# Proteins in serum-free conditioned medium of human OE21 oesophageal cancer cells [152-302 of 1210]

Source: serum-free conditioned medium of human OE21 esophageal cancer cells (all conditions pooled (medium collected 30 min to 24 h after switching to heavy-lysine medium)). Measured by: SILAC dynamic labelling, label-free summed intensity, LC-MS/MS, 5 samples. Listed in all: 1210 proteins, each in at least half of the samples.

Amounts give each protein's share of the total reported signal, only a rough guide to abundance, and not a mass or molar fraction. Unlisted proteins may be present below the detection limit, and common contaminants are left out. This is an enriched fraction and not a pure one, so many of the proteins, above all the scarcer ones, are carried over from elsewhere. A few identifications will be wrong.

152. RANBP1 — 1200 ppm
153. HSPB1 — 1200 ppm, annotated in: cytoplasm and nucleus
154. TRIP6 — 1200 ppm, annotated in: cytoplasm and cytoskeleton
155. DARS1 — 1200 ppm, annotated in: cytoplasm and cytosol
156. GSTP1 — 1200 ppm, annotated in: cytoplasm and mitochondrion
157. EIF3A — 1200 ppm, annotated in: cytoplasm
158. ASS1 — 1200 ppm, annotated in: cytoplasm and cytosol
159. RACK1 — 1200 ppm, annotated in: cell membrane and cytoplasm
160. KHSRP — 1200 ppm, annotated in: nucleus and cytoplasm
161. EIF2S3/EIF2S3B — 1100 ppm, annotated in: cytoplasm and cytosol
162. PGD — 1100 ppm, annotated in: cytoplasm
163. CAPZB — 1100 ppm, annotated in: cytoplasm and cytoskeleton
164. MAP4 — 1100 ppm, annotated in: cytoplasm and cytoskeleton
165. PRDX6 — 1100 ppm, annotated in: cytoplasm and lysosome
166. CNBP — 1100 ppm, annotated in: nucleus and cytoplasm
167. DHX15 — 1100 ppm, annotated in: nucleus and nucleolus
168. CSRP1 — 1100 ppm, annotated in: nucleus
169. PCNP — 1100 ppm, annotated in: nucleus
170. HNRNPU — 1100 ppm, annotated in: nucleus and chromosome
171. CCT4 — 1100 ppm, annotated in: cytoplasm and melanosome
172. SYNCRIP — 1100 ppm, annotated in: cytoplasm and microsome
173. YARS1 — 1100 ppm, annotated in: cytoplasm and nucleus
174. VCP — 1100 ppm, annotated in: cytoplasm and cytosol
175. PSMD4 — 1000 ppm
176. PRKDC — 1000 ppm, annotated in: nucleus and nucleolus
177. HMGB2 — 1000 ppm, annotated in: nucleus and chromosome
178. VBP1 — 1000 ppm, annotated in: cytoplasm and nucleus
179. CORO1B — 1000 ppm, annotated in: cytoplasm and cytoskeleton
180. RTCB — 1000 ppm, annotated in: nucleus and cytoplasm
181. GAPDH — 1000 ppm, annotated in: cytoplasm and cytosol
182. RPS20 — 1000 ppm, annotated in: cytoplasm
183. RPL17 — 1000 ppm, annotated in: cytoplasm
184. RPL8 — 1000 ppm, annotated in: cytoplasm
185. L1RE1 — 1000 ppm, annotated in: nucleus and nucleolus
186. CHORDC1 — 1000 ppm
187. TGFBI — 1000 ppm, annotated in: secreted and extracellular space
188. RPL28 — 1000 ppm, annotated in: cytoplasm
189. MAPRE1 — 990 ppm, annotated in: cytoplasm and cytoskeleton
190. RPL35A — 990 ppm, annotated in: cytoplasm
191. NARS1 — 990 ppm, annotated in: cytoplasm
192. TUBA4A — 990 ppm, annotated in: cytoplasm and cytoskeleton
193. ACTR3 — 990 ppm, annotated in: cytoplasm and cytoskeleton
194. UBA2 — 980 ppm, annotated in: cytoplasm and nucleus
195. PRMT1 — 980 ppm, annotated in: nucleus and nucleoplasm
196. PAFAH1B1 — 980 ppm, annotated in: cytoplasm and cytoskeleton
197. RPS21 — 980 ppm, annotated in: cytoplasm and cytosol
198. TXN — 970 ppm, annotated in: nucleus and cytoplasm
199. SRP9 — 970 ppm, annotated in: cytoplasm
200. RUVBL2 — 960 ppm, annotated in: nucleus and nucleoplasm
201. EIF1/EIF1B — 960 ppm, annotated in: cytoplasm
202. TNC — 950 ppm, annotated in: secreted and extracellular space
203. G3BP1 — 940 ppm, annotated in: cytoplasm and cytosol
204. PSME1 — 930 ppm
205. H2BC13/H2BC14/H2BC15/… — 930 ppm, annotated in: nucleus and chromosome
206. NUCKS1 — 920 ppm, annotated in: nucleus and chromosome
207. HMGB3 — 920 ppm, annotated in: nucleus and chromosome
208. LANCL2 — 910 ppm, annotated in: nucleus and cytoplasm
209. HNRNPH1 — 910 ppm, annotated in: nucleus and nucleoplasm
210. RPL13A — 910 ppm, annotated in: cytoplasm
211. EIF4B — 910 ppm
212. PSMC2 — 900 ppm, annotated in: cytoplasm
213. TPM3 — 890 ppm, annotated in: cytoplasm and cytoskeleton
214. SNRPD2 — 890 ppm, annotated in: cytoplasm and cytosol
215. CSDE1 — 880 ppm, annotated in: cytoplasm and stress granule
216. PYGB — 880 ppm
217. MAP1B — 880 ppm, annotated in: cytoplasm and cytoskeleton
218. LARS1 — 870 ppm, annotated in: cytoplasm
219. UBA1 — 860 ppm, annotated in: cytoplasm and mitochondrion
220. SRSF6 — 860 ppm, annotated in: nucleus
221. TUBB8 — 860 ppm, annotated in: cytoplasm and cytoskeleton
222. RPLP0/RPLP0P6 — 850 ppm, annotated in: nucleus and cytoplasm
223. RPL7 — 840 ppm, annotated in: cytoplasm
224. YBX1 — 840 ppm, annotated in: cytoplasm and nucleus
225. PDLIM1 — 840 ppm, annotated in: cytoplasm and cytoskeleton
226. CLSTN1 — 840 ppm, annotated in: postsynaptic cell membrane and endoplasmic reticulum
227. DYNC1H1 — 830 ppm, annotated in: cytoplasm and cytoskeleton
228. IARS1 — 830 ppm, annotated in: cytoplasm and cytosol
229. GSN — 820 ppm, annotated in: cytoplasm and cytoskeleton
230. PRDX2 — 820 ppm, annotated in: cytoplasm
231. ATIC — 810 ppm, annotated in: cytoplasm and cytosol
232. DDX1 — 810 ppm, annotated in: nucleus and cytoplasm
233. RPS3A — 810 ppm, annotated in: cytoplasm and nucleus
234. EIF4G1 — 800 ppm, annotated in: cytoplasm and nucleus
235. RPL18 — 800 ppm, annotated in: cytoplasm and cytosol
236. RPL21 — 800 ppm, annotated in: cytoplasm and cytosol
237. RPL27 — 790 ppm, annotated in: cytoplasm and cytosol
238. OLA1 — 790 ppm, annotated in: cytoplasm and nucleus
239. YWHAZ — 790 ppm, annotated in: cytoplasm and melanosome
240. CDC37 — 790 ppm, annotated in: cytoplasm
241. SARS1 — 790 ppm, annotated in: cytoplasm and nucleus
242. SUMO2 — 780 ppm, annotated in: nucleus and pml body
243. SF3A1 — 780 ppm, annotated in: nucleus
244. RPL34 — 770 ppm, annotated in: cytoplasm and cytosol
245. HMGN2 — 770 ppm, annotated in: nucleus and cytoplasm
246. AARS1 — 770 ppm, annotated in: cytoplasm and nucleus
247. HNRNPF — 760 ppm, annotated in: nucleus and nucleoplasm
248. NUDC — 760 ppm, annotated in: cytoplasm and cytoskeleton
249. PLS3 — 760 ppm, annotated in: cytoplasm
250. RPS10 — 750 ppm, annotated in: cytoplasm and nucleus
251. RPL10 — 740 ppm, annotated in: cytoplasm
252. ALDOA — 740 ppm, annotated in: cytoplasm and myofibril
253. UBFD1 — 740 ppm
254. IMPDH2 — 740 ppm, annotated in: cytoplasm and nucleus
255. NHERF1 — 730 ppm, annotated in: cytoplasm and apical cell membrane
256. RUVBL1 — 730 ppm, annotated in: nucleus and nucleoplasm
257. PDIA4 — 730 ppm, annotated in: endoplasmic reticulum and melanosome
258. PSMA6 — 730 ppm, annotated in: cytoplasm and nucleus
259. PUF60 — 720 ppm, annotated in: nucleus
260. PFN1 — 720 ppm, annotated in: cytoplasm and cytoskeleton
261. H4C1 — 710 ppm, annotated in: nucleus and chromosome
262. SARNP — 710 ppm, annotated in: nucleus
263. SSRP1 — 700 ppm, annotated in: nucleus and nucleolus
264. FGFBP1 — 700 ppm, annotated in: secreted and extracellular space
265. CTSV — 700 ppm, annotated in: lysosome
266. RPL9 — 700 ppm, annotated in: cytoplasm
267. CAPRIN1 — 690 ppm, annotated in: cytoplasm and cytoplasmic ribonucleoprotein granule
268. ARPC1B — 690 ppm, annotated in: cytoplasm and cytoskeleton
269. RBMX — 690 ppm, annotated in: nucleus
270. CAPZA1 — 690 ppm, annotated in: cytoplasm and cytoskeleton
271. COPA — 680 ppm, annotated in: cytoplasm and Golgi
272. RPS16 — 680 ppm, annotated in: cytoplasm and nucleus
273. RPS25 — 670 ppm, annotated in: cytoplasm
274. MARCKS — 670 ppm, annotated in: cell membrane and cytoplasm
275. LAMC2 — 670 ppm, detected in 4 of 5, annotated in: secreted and extracellular space
276. RPL15 — 670 ppm, annotated in: cytoplasm
277. EIF5B — 670 ppm, annotated in: cytoplasm
278. CCT7 — 670 ppm, annotated in: cytoplasm
279. EIF3J — 670 ppm, annotated in: cytoplasm
280. RAD23B — 660 ppm, annotated in: nucleus and cytoplasm
281. RPL11 — 660 ppm, annotated in: nucleus and nucleolus
282. CBX5 — 660 ppm, annotated in: nucleus and chromosome
283. RPL18A — 650 ppm, annotated in: cytoplasm
284. UBAP2L — 650 ppm, annotated in: nucleus and chromosome
285. RARS1 — 650 ppm, annotated in: cytoplasm and cytosol
286. ASNS — 650 ppm
287. NSFL1C — 650 ppm, annotated in: nucleus and Golgi
288. CAPG — 650 ppm, annotated in: nucleus and cytoplasm
289. SRSF3 — 650 ppm, annotated in: nucleus and cytoplasm
290. PGK1 — 650 ppm, annotated in: cytoplasm and cytosol
291. GMPS — 640 ppm, annotated in: cytoplasm and cytosol
292. U2AF2 — 640 ppm, annotated in: nucleus
293. PCBP2 — 640 ppm, annotated in: nucleus and cytoplasm
294. EIF3I — 640 ppm, annotated in: cytoplasm
295. NQO1 — 630 ppm, annotated in: cytoplasm and cytosol
296. ACOT7 — 630 ppm, annotated in: cytoplasm and cytosol
297. LMNB1 — 630 ppm, annotated in: nucleus
298. PTGR1 — 630 ppm, annotated in: cytoplasm
299. PARK7 — 620 ppm, annotated in: cell membrane and cytoplasm
300. P4HB — 610 ppm, annotated in: endoplasmic reticulum and melanosome
301. PDLIM5 — 610 ppm, annotated in: postsynaptic density and presynapse
302. TPM4 — 610 ppm, annotated in: cytoplasm and cytoskeleton